== Metabolite differences between Sirt2 knockout and wild-type activated mouse CD8+ T cells ==

CD8+ T cells from the spleens of Sirt2 knockout and wild-type mice were stimulated with plate-bound anti-CD3 for three days, and their metabolites were extracted in cold methanol and measured by HILIC mass spectrometry in negative ion mode. Sirt2 is an NAD+-dependent deacetylase that is induced on T cell activation. It is reported to restrain glycolysis by deacetylating key glycolytic enzymes, so its loss is expected to boost the metabolic and effector capacity of T cells.

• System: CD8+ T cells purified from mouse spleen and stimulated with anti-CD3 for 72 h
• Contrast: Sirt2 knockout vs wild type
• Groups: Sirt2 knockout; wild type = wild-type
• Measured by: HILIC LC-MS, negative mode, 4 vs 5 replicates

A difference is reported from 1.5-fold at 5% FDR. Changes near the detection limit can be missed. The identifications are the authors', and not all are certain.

Of 143 compounds tested, 14 were higher and 16 lower in “Sirt2 knockout” than in “wild type”.

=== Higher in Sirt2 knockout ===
• Phosphoethanolamine: 6.4-fold, 4/4 agree
• Glutamine: 5.8-fold, 4/4 agree
• Maleic acid or Fumaric acid: 3.6-fold, 4/4 agree
• Glutamic acid: 3.5-fold, 4/4 agree
• Malic acid: 3.4-fold, 4/4 agree
• GABA: 3.3-fold, 4/4 agree
• Aspartic acid: 3-fold, 4/4 agree
• Ophthalmic acid: 2.7-fold, 4/4 agree
• Glucose 6-phosphate: 2.7-fold, 4/4 agree
• Phosphocholine: 2.5-fold, 4/4 agree
• Itaconic acid: 2.2-fold, 4/4 agree
• Serine: 1.8-fold, 4/4 agree
• NADP+: 1.6-fold, 4/4 agree
• N-Acetylglutamic acid: 1.5-fold, 4/4 agree

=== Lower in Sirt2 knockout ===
• Folic acid: 5.3-fold, 3/3 agree
• Uric acid: 3.8-fold, 4/4 agree
• Glucose: 3.7-fold, 4/4 agree
• Fructose or Tagatose: 2.9-fold, 4/4 agree
• 4-Pyridoxic acid: 2.8-fold, 4/4 agree
• Hippuric acid: 2.5-fold, 4/4 agree
• Citric acid or Isocitric acid: 2.5-fold, 4/4 agree
• Methyl-2-oxovaleric acid: 2.2-fold, 4/4 agree
• Gluconic acid: 2.2-fold, 4/4 agree
• 4-Acetamidobutanoic acid: 2.2-fold, 4/4 agree
• 3-(4-Hydroxyphenyl)lactic acid: 1.8-fold, 4/4 agree
• Lactic acid: 1.7-fold, 4/4 agree
• 3-Hydroxy-3-methylglutaric acid: 1.7-fold, 4/4 agree
• Erythritol: 1.7-fold, 4/4 agree
• myo-Inositol: 1.6-fold, 4/4 agree
• Allantoin: 1.6-fold, 4/4 agree

Knockout cells have higher glutamine, glutamate, aspartate, GABA, malate and maleate or fumarate, but lower citrate/isocitrate, which points to altered glutamine use and TCA-cycle flux. Intracellular glucose and fructose are lower in knockout cells, which could reflect faster sugar consumption. Intracellular lactate is modestly lower, so these single-time-point levels should not be read directly as glycolytic flux.